# NCU00405 glycine--tRNA ligase in Neurospora crassa

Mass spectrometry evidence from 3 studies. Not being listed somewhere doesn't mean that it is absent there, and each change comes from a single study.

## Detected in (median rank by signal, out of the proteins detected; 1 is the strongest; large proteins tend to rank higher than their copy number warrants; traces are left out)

  mycelium; no. 100 of 3600 (1 study)
  cultured cells; no. 120 of 3200 (2 studies, 110 to 130)
  conidia; no. 250 of 3600 (1 study)